== Mitochondrial import inner membrane translocase subunit TIM14 (PAM18) in Saccharomyces cerevisiae ==

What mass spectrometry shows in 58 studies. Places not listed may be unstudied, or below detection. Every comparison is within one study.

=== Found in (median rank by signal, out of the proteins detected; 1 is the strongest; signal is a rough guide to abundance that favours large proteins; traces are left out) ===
cultured cells: rank 1600 of 3600 (46 studies, middle half 1200 to 1900)

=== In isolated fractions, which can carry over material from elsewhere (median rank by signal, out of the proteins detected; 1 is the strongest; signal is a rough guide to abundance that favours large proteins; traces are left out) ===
cultured cells, nucleus: rank 170 of 3300 (1 study)
cultured cells, mitochondria: rank 280 of 2700 (6 studies, 140 to 540)
cultured cells, 3,000 g pellet: rank 420 of 3900 (1 study)
cultured cells, 1,000 g pellet: rank 500 of 3900 (1 study)
cultured cells, vacuoles: rank 430 of 2100 (1 study)
cultured cells, carbonate-washed membranes: rank 630 of 2900 (1 study)
cultured cells, 6,000 g pellet: rank 1100 of 4000 (1 study)

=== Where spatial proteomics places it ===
mitochondrion: yeast cells

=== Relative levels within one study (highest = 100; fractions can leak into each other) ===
fractions of cultured cells: carbonate-washed membranes 100, ER membranes, Rtn1 immunoisolation 70, crude membranes 42, whole 31
fractions of cultured cells: 3,000 g pellet 100, 1,000 g pellet 82, 6,000 g pellet 25, 12,000 g pellet 1

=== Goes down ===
tunicamycin (4 h) vs untreated [wild-type Saccharomyces cerevisiae cells grown in SCD medium]: 2.1x (n=4)
desiccated and rehydrated soluble fraction vs total lysate [clarified lysate of Saccharomyces cerevisiae BY4742 cells from log-phase culture]: 5.8x (n=3)

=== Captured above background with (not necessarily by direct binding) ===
Mic60-PA pull-down vs untagged wild-type control [Protein A affinity purifications from Saccharomyces cerevisiae mitochondria]: 2.2x (n=4)
intermembrane space APEX vs no APEX, wild type [streptavidin pull-downs of biotinylated proteins from isolated mitochondria of Saccharomyces cerevisiae]: quantified only in WT IMS-APEX (n=4)